## Sus scrofa MTURN Maturin [A0A286ZWP7]

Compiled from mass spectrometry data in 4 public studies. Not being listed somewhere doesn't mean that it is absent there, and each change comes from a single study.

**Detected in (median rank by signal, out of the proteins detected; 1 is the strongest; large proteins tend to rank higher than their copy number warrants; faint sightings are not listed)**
longissimus dorsi muscle — rank 2800 of 5100 (1 study)
cerebral cortex — rank 2700 of 4600 (1 study)
lung — rank 3600 of 6100 (1 study)
caudate nucleus — rank 3300 of 5100 (1 study)

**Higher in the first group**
backfat of Ningxiang barrow pigs | 360 days vs 60 days of age | 1.4-fold (n=3)